zda – Peptidylprolyl isomerase in Drosophila melanogaster

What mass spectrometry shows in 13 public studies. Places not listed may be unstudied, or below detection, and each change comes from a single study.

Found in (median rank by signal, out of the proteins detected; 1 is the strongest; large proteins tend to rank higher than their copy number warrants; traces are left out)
- prepupa  rank 460 of 6900 (1 study)
- testis  rank 530 of 5700 (1 study)
- larva  rank 860 of 5100 (2 studies, 540 to 1200)
- flight muscle  rank 660 of 2200 (1 study)
- whole body  rank 970 of 4300 (2 studies, 760 to 1200)
- head  rank 1400 of 5300 (3 studies, 1400 to 1500)
- midgut  rank 1400 of 2400 (1 study)

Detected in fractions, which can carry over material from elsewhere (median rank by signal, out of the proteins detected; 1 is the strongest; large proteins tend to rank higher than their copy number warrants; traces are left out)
- S2 cells, lipid droplets  rank 250 of 4100 (1 study)
- L2-4 cells, final pellet  rank 360 of 3300 (1 study)
- Kc167 cells, nucleus  rank 380 of 3600 (1 study)
- L2-4 cells, membranes  rank 700 of 3900 (1 study)
- L2-4 cells, soluble nuclear extract  rank 820 of 3800 (1 study)

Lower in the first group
- fat body of third instar Drosophila melanogaster larvae; POLγ exonuclease-deficient mtDNA mutator vs tamas wild-type control: 1.6-fold (n=4)

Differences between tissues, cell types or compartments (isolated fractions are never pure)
- Drosophila melanogaster; jump muscle vs flight muscle: 1.4-fold higher (n=2)